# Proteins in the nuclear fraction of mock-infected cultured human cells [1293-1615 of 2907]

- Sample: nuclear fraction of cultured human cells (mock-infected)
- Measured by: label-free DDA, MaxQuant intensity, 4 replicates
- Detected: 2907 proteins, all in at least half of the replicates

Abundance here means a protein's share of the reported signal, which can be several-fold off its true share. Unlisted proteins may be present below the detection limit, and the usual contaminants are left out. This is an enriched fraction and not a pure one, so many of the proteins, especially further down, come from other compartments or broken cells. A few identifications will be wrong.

| gene | protein name | abundance (ppm) |
| --- | --- | --- |
| PSME3 | Proteasome activator complex subunit 3 | 42 |
| BRD8 | Bromodomain-containing protein 8 | 42 |
| TWF1 | Twinfilin-1 | 42 |
| POLR2D | DNA-directed RNA polymerase II subunit RPB4 | 41 |
| TMEM43 | Transmembrane protein 43 | 41 |
| POM121C/POM121B | Nuclear envelope pore membrane protein POM 121C | 41 |
| KIF20B | Kinesin-like protein KIF20B | 41 |
| ARHGEF12 | Rho guanine nucleotide exchange factor 12 | 41 |
| CGN | Cingulin | 41 |
| MYO18A | Unconventional myosin-XVIIIa | 41 |
| PHF8 | Histone lysine demethylase PHF8 | 41 |
| NMT1 | Glycylpeptide N-tetradecanoyltransferase 1 | 41 |
| EIF5 | Eukaryotic translation initiation factor 5 | 41 |
| PHGDH | D-3-phosphoglycerate dehydrogenase | 41 |
| FMR1 | Fragile X messenger ribonucleoprotein 1 | 41 |
| QKI | KH domain-containing RNA-binding protein QKI | 41 |
| CDC37 | Hsp90 co-chaperone Cdc37 | 41 |
| RBM4B | RNA-binding protein 4B | 40 |
| NSRP1 | Nuclear speckle splicing regulatory protein 1 | 40 |
| LTA4H | Leukotriene A-4 hydrolase | 40 |
| PURA | Transcriptional activator protein Pur-alpha | 40 |
| RPA3 | Replication protein A 14 kDa subunit | 40 |
| C19orf47 | Uncharacterized protein C19orf47 | 40 |
| OCLN | Occludin | 40 |
| UPF3B | Regulator of nonsense transcripts 3B | 40 |
| TMEM214 | Transmembrane protein 214 | 40 |
| VEZF1 | Vascular endothelial zinc finger 1 | 40 |
| PSMD11 | 26S proteasome non-ATPase regulatory subunit 11 | 40 |
| CDV3 | Protein CDV3 homolog | 40 |
| EFHD1 | EF-hand domain-containing protein D1 | 40 |
| STMN1 | Stathmin | 40 |
| SLC16A1 | Monocarboxylate transporter 1 | 40 |
| SP3 | Transcription factor Sp3 | 39 |
| RBM5 | RNA-binding protein 5 | 39 |
| FKBP8 | Peptidyl-prolyl cis-trans isomerase FKBP8 | 39 |
| ZBTB33 | Transcriptional regulator Kaiso | 39 |
| DNAJC11 | DnaJ homolog subfamily C member 11 | 39 |
| TXLNA | Alpha-taxilin | 39 |
| PYM1 | Partner of Y14 and mago | 39 |
| GPS1 | COP9 signalosome complex subunit 1 | 39 |
| SPIN1 | Spindlin-1 | 39 |
| METAP1 | Methionine aminopeptidase 1 | 39 |
| PSMD1 | 26S proteasome non-ATPase regulatory subunit 1 | 39 |
| EP400 | E1A-binding protein p400 | 39 |
| POLR2L | DNA-directed RNA polymerases I, II, and III subunit RPABC5 | 39 |
| ATIC | Bifunctional purine biosynthesis protein ATIC | 39 |
| PRPSAP2 | Phosphoribosyl pyrophosphate synthase-associated protein 2 | 39 |
| CHD7 | Chromodomain-helicase-DNA-binding protein 7 | 39 |
| SP1 | Transcription factor Sp1 | 39 |
| RSRC1 | Serine/Arginine-related protein 53 | 39 |
| SUPT4H1 | Transcription elongation factor SPT4 | 39 |
| RPP25L | Ribonuclease P protein subunit p25-like protein | 39 |
| BMI1/PCGF2 | Polycomb complex protein BMI-1 | 38 |
| CEP170 | Centrosomal protein of 170 kDa | 38 |
| RECQL | ATP-dependent DNA helicase Q1 | 38 |
| MYO1D | Unconventional myosin-Id | 38 |
| ATP1B3 | Sodium/potassium-transporting ATPase subunit beta-3 | 38 |
| PSMC3 | 26S proteasome regulatory subunit 6A | 38 |
| MAX | Protein max | 38 |
| SLC2A1 | Solute carrier family 2, facilitated glucose transporter member 1 | 38 |
| CPSF4 | Cleavage and polyadenylation specificity factor subunit 4 | 38 |
| DST | Dystonin | 38 |
| SAP30BP | SAP30-binding protein | 38 |
| RAI14 | Ankycorbin | 38 |
| OAT | Ornithine aminotransferase, mitochondrial | 38 |
| FKBP10 | Peptidyl-prolyl cis-trans isomerase FKBP10 | 37 |
| RDX | Radixin | 37 |
| CSTF2T | Cleavage stimulation factor subunit 2 tau variant | 37 |
| NTHL1 | Endonuclease III-like protein 1 | 37 |
| ORC3 | Origin recognition complex subunit 3 | 37 |
| SRP72 | Signal recognition particle subunit SRP72 | 37 |
| SRFBP1 | Serum response factor-binding protein 1 | 37 |
| BRD7 | Bromodomain-containing protein 7 | 37 |
| KLHL15 | Kelch-like protein 15 | 37 |
| PACSIN2 | Protein kinase C and casein kinase substrate in neurons protein 2 | 37 |
| CUL4A | Cullin-4A | 36 |
| GART | Trifunctional purine biosynthetic protein adenosine-3 | 36 |
| RMDN3 | Regulator of microtubule dynamics protein 3 | 36 |
| MTX2 | Metaxin-2 | 36 |
| RAB7A | Ras-related protein Rab-7a | 36 |
| KRAS | GTPase KRas | 36 |
| LENG8 | Leukocyte receptor cluster member 8 | 36 |
| MTA3 | Metastasis-associated protein MTA3 | 36 |
| RBM26 | RNA-binding protein 26 | 36 |
| ARRB2 | Beta-arrestin-2 | 35 |
| C1D | Nuclear nucleic acid-binding protein C1D | 35 |
| NFYC | Nuclear transcription factor Y subunit gamma | 35 |
| TRIM33 | E3 ubiquitin-protein ligase TRIM33 | 35 |
| PML | Protein PML | 35 |
| RPS27L | Ribosomal protein eS27-like | 35 |
| YTHDC1 | YTH domain-containing protein 1 | 35 |
| SEPTIN2 | Septin-2 | 35 |
| BUD31 | Protein BUD31 homolog | 35 |
| YTHDC2 | 3'-5' RNA helicase YTHDC2 | 35 |
| ZC3H13 | Zinc finger CCCH domain-containing protein 13 | 35 |
| ZNF629 | Zinc finger protein 629 | 34 |
| ANAPC7 | Anaphase-promoting complex subunit 7 | 34 |
| RHOA | Transforming protein RhoA | 34 |
| RBM15B | Putative RNA-binding protein 15B | 34 |
| FAM50A | Protein FAM50A | 34 |
| CWC27 | Spliceosome-associated protein CWC27 homolog | 34 |
| NEDD8 | Ubiquitin-like protein NEDD8 | 34 |
| MRFAP1 | MORF4 family-associated protein 1 | 34 |
| PGRMC1 | Membrane-associated progesterone receptor component 1 | 34 |
| UQCRFS1 | Cytochrome b-c1 complex subunit Rieske, mitochondrial | 34 |
| TIMM8B | Mitochondrial import inner membrane translocase subunit Tim8 B | 34 |
| ALKBH5 | RNA demethylase ALKBH5 | 33 |
| MLEC | Malectin | 33 |
| ARPC5L | Actin-related protein 2/3 complex subunit 5-like protein | 33 |
| RFTN1 | Raftlin | 33 |
| MSH2 | DNA mismatch repair protein Msh2 | 33 |
| RSF1 | Remodeling and spacing factor 1 | 33 |
| NDUFS7 | NADH dehydrogenase [ubiquinone] iron-sulfur protein 7, mitochondrial | 33 |
| STT3A | Dolichyl-diphosphooligosaccharide--protein glycosyltransferase subunit STT3A | 33 |
| PSMB1 | Proteasome subunit beta type-1 | 33 |
| SRCAP | Helicase SRCAP | 33 |
| YARS1 | Tyrosine--tRNA ligase, cytoplasmic | 33 |
| MEN1 | Menin | 33 |
| SLIRP | SRA stem-loop-interacting RNA-binding protein, mitochondrial | 32 |
| STUB1 | E3 ubiquitin-protein ligase CHIP | 32 |
| SNX9 | Sorting nexin-9 | 32 |
| SYNE2 | Nesprin-2 | 32 |
| PLOD1 | Procollagen-lysine,2-oxoglutarate 5-dioxygenase 1 | 32 |
| CCNT1 | Cyclin-T1 | 32 |
| PSMB5 | Proteasome subunit beta type-5 | 32 |
| SEC61B | Protein transport protein Sec61 subunit beta | 32 |
| TBL1XR1 | F-box-like/WD repeat-containing protein TBL1XR1 | 32 |
| NXT1 | NTF2-related export protein 1 | 32 |
| KPNA4 | Importin subunit alpha-3 | 32 |
| ATAD3B | ATPase family AAA domain-containing protein 3B | 32 |
| C19orf53 | Leydig cell tumor 10 kDa protein homolog | 32 |
| LARP4 | La-related protein 4 | 32 |
| PDLIM1 | PDZ and LIM domain protein 1 | 32 |
| UQCRB | Cytochrome b-c1 complex subunit 7 | 32 |
| EHMT2 | Histone-lysine N-methyltransferase EHMT2 | 32 |
| KHDRBS3 | KH domain-containing, RNA-binding, signal transduction-associated protein 3 | 32 |
| DLD | Dihydrolipoyl dehydrogenase, mitochondrial | 32 |
| XPC | DNA repair protein complementing XP-C cells | 31 |
| TUBG1/TUBG2 | Tubulin gamma-1 chain | 31 |
| ATP5PO | ATP synthase peripheral stalk subunit OSCP, mitochondrial | 31 |
| RBM45 | RNA-binding protein 45 | 31 |
| SQSTM1 | Sequestosome-1 | 31 |
| TRIR | Telomerase RNA component interacting RNase | 31 |
| ENAH | Protein enabled homolog | 31 |
| TRMT112 | Multifunctional methyltransferase subunit TRM112-like protein | 31 |
| LSM14A | Protein LSM14 homolog A | 31 |
| NPEPPS | Puromycin-sensitive aminopeptidase | 31 |
| CDC23 | Cell division cycle protein 23 homolog | 31 |
| ARF4 | ADP-ribosylation factor 4 | 31 |
| PACSIN3 | Protein kinase C and casein kinase substrate in neurons protein 3 | 31 |
| RALA | Ras-related protein Ral-A | 31 |
| PSMB4 | Proteasome subunit beta type-4 | 31 |
| DHX38 | Pre-mRNA-splicing factor ATP-dependent RNA helicase PRP16 | 31 |
| EXOSC5 | Exosome complex component RRP46 | 31 |
| UQCR10 | Cytochrome b-c1 complex subunit 9 | 31 |
| FKBP1A | Peptidyl-prolyl cis-trans isomerase FKBP1A | 31 |
| PSMC4 | 26S proteasome regulatory subunit 6B | 31 |
| HOOK1 | Protein Hook homolog 1 | 30 |
| EVPL | Envoplakin | 30 |
| CTBP1 | C-terminal-binding protein 1 | 30 |
| AK2 | Adenylate kinase 2, mitochondrial | 30 |
| CALU | Calumenin | 30 |
| RPL36AL/RPL36A | Ribosomal protein eL42-like | 30 |
| CLIC1 | Chloride intracellular channel protein 1 | 30 |
| RNMT | mRNA cap guanine-N(7) methyltransferase | 30 |
| ATP6V1G1 | V-type proton ATPase subunit G 1 | 30 |
| SRPRB | Signal recognition particle receptor subunit beta | 30 |
| ZC3HC1 | Zinc finger C3HC-type protein 1 | 30 |
| CYC1 | Cytochrome c1, heme protein, mitochondrial | 30 |
| SRPRA | Signal recognition particle receptor subunit alpha | 30 |
| CD2AP | CD2-associated protein | 30 |
| PSMD6 | 26S proteasome non-ATPase regulatory subunit 6 | 30 |
| CDCA2 | Cell division cycle-associated protein 2 | 30 |
| TERF2IP | Telomeric repeat-binding factor 2-interacting protein 1 | 30 |
| MRPS27 | Small ribosomal subunit protein mS27 | 30 |
| PBX1 | Pre-B-cell leukemia transcription factor 1 | 30 |
| EIF1/EIF1B | Eukaryotic translation initiation factor 1 | 30 |
| ZC3H15 | Zinc finger CCCH domain-containing protein 15 | 30 |
| NDUFB9 | NADH dehydrogenase [ubiquinone] 1 beta subcomplex subunit 9 | 29 |
| GHITM | Growth hormone-inducible transmembrane protein | 29 |
| BUD23 | 18S rRNA (guanine-N(7))-methyltransferase | 29 |
| CETN2 | Centrin-2 | 29 |
| RAB5C | Ras-related protein Rab-5C | 29 |
| TSR1 | Pre-rRNA-processing protein TSR1 homolog | 29 |
| VPS72 | Vacuolar protein sorting-associated protein 72 homolog | 29 |
| ATP5PD | ATP synthase peripheral stalk subunit d, mitochondrial | 29 |
| CYB5R3 | NADH-cytochrome b5 reductase 3 | 29 |
| MBNL1 | Muscleblind-like protein 1 | 29 |
| PNO1 | RNA-binding protein PNO1 | 29 |
| TRMT6 | tRNA (adenine(58)-N(1))-methyltransferase non-catalytic subunit TRM6 | 29 |
| AGK | Acylglycerol kinase, mitochondrial | 29 |
| DNM2 | Dynamin-2 | 29 |
| GTPBP1 | GTP-binding protein 1 | 29 |
| TSFM | Elongation factor Ts, mitochondrial | 29 |
| CCNB1 | G2/mitotic-specific cyclin-B1 | 29 |
| SATB2 | DNA-binding protein SATB2 | 29 |
| WDR76 | WD repeat-containing protein 76 | 29 |
| ERP29 | Endoplasmic reticulum resident protein 29 | 29 |
| RAP2C | Ras-related protein Rap-2c | 29 |
| SEC23IP | SEC23-interacting protein | 29 |
| OLA1 | Obg-like ATPase 1 | 29 |
| OCIAD1 | OCIA domain-containing protein 1 | 29 |
| NOMO2/NOMO1/NOMO3 | BOS complex subunit NOMO2 | 29 |
| GSTO1 | Glutathione S-transferase omega-1 | 29 |
| CNOT1 | CCR4-NOT transcription complex subunit 1 | 28 |
| RAD18 | E3 ubiquitin-protein ligase RAD18 | 28 |
| COPB1 | Coatomer subunit beta | 28 |
| PRMT5 | Protein arginine N-methyltransferase 5 | 28 |
| COPB2 | Coatomer subunit beta' | 28 |
| LUZP1 | Leucine zipper protein 1 | 28 |
| RRAS2/RRAS | Ras-related protein R-Ras2 | 28 |
| CSNK1D | Casein kinase I isoform delta | 28 |
| MICU1 | Calcium uptake protein 1, mitochondrial | 28 |
| PLK1 | Serine/threonine-protein kinase PLK1 | 28 |
| PTCD3 | Small ribosomal subunit protein mS39 | 28 |
| FOXC1 | Forkhead box protein C1 | 28 |
| SAMD1 | Sterile alpha motif domain-containing protein 1 | 28 |
| CAV1/CAV3 | Caveolin-1 | 27 |
| GEMIN4 | Gem-associated protein 4 | 27 |
| PNPT1 | Polyribonucleotide nucleotidyltransferase 1, mitochondrial | 27 |
| LAMTOR3 | Ragulator complex protein LAMTOR3 | 27 |
| RNF20 | E3 ubiquitin-protein ligase BRE1A | 27 |
| CLIP1 | CAP-Gly domain-containing linker protein 1 | 27 |
| SLU7 | Pre-mRNA-splicing factor SLU7 | 27 |
| MPRIP | Myosin phosphatase Rho-interacting protein | 27 |
| TRIM27 | Zinc finger protein RFP | 27 |
| ENTR1 | Endosome-associated-trafficking regulator 1 | 27 |
| EIF4A2 | Eukaryotic initiation factor 4A-II | 27 |
| MAP1B | Microtubule-associated protein 1B | 27 |
| MGST3 | Glutathione S-transferase 3, mitochondrial | 27 |
| CHRAC1 | Chromatin accessibility complex protein 1 | 27 |
| MGA | MAX gene-associated protein | 27 |
| ZBTB8OS | Protein archease | 27 |
| APRT | Adenine phosphoribosyltransferase | 27 |
| WDR74 | WD repeat-containing protein 74 | 27 |
| MTX1 | Metaxin-1 | 27 |
| ATP6V0D1 | V-type proton ATPase subunit d 1 | 27 |
| PRKCSH | Glucosidase 2 subunit beta | 27 |
| G3BP2 | Ras GTPase-activating protein-binding protein 2 | 26 |
| CTCF | Transcriptional repressor CTCF | 26 |
| PPP2R2A | Serine/threonine-protein phosphatase 2A 55 kDa regulatory subunit B alpha isoform | 26 |
| DICER1 | Endoribonuclease Dicer | 26 |
| BRI3BP | BRI3-binding protein | 26 |
| FKBP15 | FK506-binding protein 15 | 26 |
| NCAPD2 | Condensin complex subunit 1 | 26 |
| DCTN2 | Dynactin subunit 2 | 26 |
| CAP1 | Adenylyl cyclase-associated protein 1 | 26 |
| EZH2 | Histone-lysine N-methyltransferase EZH2 | 26 |
| NDUFAB1 | Acyl carrier protein, mitochondrial | 26 |
| LRWD1 | Leucine-rich repeat and WD repeat-containing protein 1 | 26 |
| RIOX2 | Ribosomal oxygenase 2 | 26 |
| KMT2B | Histone-lysine N-methyltransferase 2B | 26 |
| COPS3 | COP9 signalosome complex subunit 3 | 26 |
| APOBEC3C/APOBEC3F/APOBEC3D | DNA dC->dU-editing enzyme APOBEC-3C | 26 |
| ACAT1 | Acetyl-CoA acetyltransferase, mitochondrial | 26 |
| CWC22 | Pre-mRNA-splicing factor CWC22 homolog | 26 |
| TPT1 | Translationally-controlled tumor protein | 26 |
| PARP2 | Poly [ADP-ribose] polymerase 2 | 26 |
| OGA | Protein O-GlcNAcase | 26 |
| GTF2F1 | General transcription factor IIF subunit 1 | 26 |
| ZNF830 | Zinc finger protein 830 | 26 |
| SRBD1 | S1 RNA-binding domain-containing protein 1 | 26 |
| GCN1 | Stalled ribosome sensor GCN1 | 26 |
| HERC5 | E3 ISG15--protein ligase HERC5 | 25 |
| MDH1 | Malate dehydrogenase, cytoplasmic | 25 |
| PDCD4 | Programmed cell death protein 4 | 25 |
| SSR4 | Translocon-associated protein subunit delta | 25 |
| HIRA | Protein HIRA | 25 |
| BOLA2 | BolA-like protein 2 | 25 |
| PRDX2 | Peroxiredoxin-2 | 25 |
| MOGS | Mannosyl-oligosaccharide glucosidase | 25 |
| AKR1B1 | Aldo-keto reductase family 1 member B1 | 25 |
| KLC1 | Kinesin light chain 1 | 25 |
| DDX55 | ATP-dependent RNA helicase DDX55 | 25 |
| CBLL1 | E3 ubiquitin-protein ligase Hakai | 25 |
| CRTAP | Cartilage-associated protein | 25 |
| NFYA | Nuclear transcription factor Y subunit alpha | 25 |
| CSNK1A1 | Casein kinase I isoform alpha | 25 |
| PNP | Purine nucleoside phosphorylase | 25 |
| PSMA6 | Proteasome subunit alpha type-6 | 25 |
| USP14 | Ubiquitin carboxyl-terminal hydrolase 14 | 25 |
| PGM3 | Phosphoacetylglucosamine mutase | 25 |
| TPM4 | Tropomyosin alpha-4 chain | 25 |
| PIN4 | Peptidyl-prolyl cis-trans isomerase NIMA-interacting 4 | 25 |
| NOL12 | Nucleolar protein 12 | 25 |
| SEC22B | Vesicle-trafficking protein SEC22b | 25 |
| L3MBTL3 | Lethal(3)malignant brain tumor-like protein 3 | 25 |
| GATD3 | Glutamine amidotransferase-like class 1 domain-containing protein 3, mitochondrial | 25 |
| HMGB3 | High mobility group protein B3 | 25 |
| PRDX4 | Peroxiredoxin-4 | 25 |
| H1-0 | Histone H1.0 | 25 |
| POLB | DNA polymerase beta | 25 |
| RHOT2 | Mitochondrial Rho GTPase 2 | 25 |
| ZCRB1 | Zinc finger CCHC-type and RNA-binding motif-containing protein 1 | 25 |
| ZNF711 | Zinc finger protein 711 | 25 |
| INTS7 | Integrator complex subunit 7 | 25 |
| CHD1L | Chromodomain-helicase-DNA-binding protein 1-like | 25 |
| NMD3 | 60S ribosomal export protein NMD3 | 25 |
| TOMM70 | Mitochondrial import receptor subunit TOM70 | 24 |
| CENPB | Major centromere autoantigen B | 24 |
| COPA | Coatomer subunit alpha | 24 |
| CKMT1A | Creatine kinase U-type, mitochondrial | 24 |
| CDC16 | Cell division cycle protein 16 homolog | 24 |
| SRP68 | Signal recognition particle subunit SRP68 | 24 |
| ENSA | Alpha-endosulfine | 24 |
| ATAD5 | ATPase family AAA domain-containing protein 5 | 24 |
| CSTB | Cystatin-B | 24 |
| TAF4 | Transcription initiation factor TFIID subunit 4 | 24 |
| MSI1 | RNA-binding protein Musashi homolog 1 | 24 |
| DLAT | Dihydrolipoyllysine-residue acetyltransferase component of pyruvate dehydrogenase complex, mitochondrial | 24 |
| HLA-A | HLA class I histocompatibility antigen, A alpha chain | 24 |
| JUN | Transcription factor Jun | 24 |
| ATP5PB | ATP synthase peripheral stalk subunit b, mitochondrial | 24 |
| ARCN1 | Coatomer subunit delta | 24 |
| SCIN | Scinderin | 24 |
| MRPS22 | Small ribosomal subunit protein mS22 | 24 |
| DNAJA2 | DnaJ homolog subfamily A member 2 | 24 |
| ZNF148 | Zinc finger protein 148 | 24 |
| RAB35 | Ras-related protein Rab-35 | 24 |
| PLAA | Phospholipase A-2-activating protein | 24 |
| PHF10 | PHD finger protein 10 | 24 |
| LEMD2 | LEM domain-containing protein 2 | 23 |
| MANF | Mesencephalic astrocyte-derived neurotrophic factor | 23 |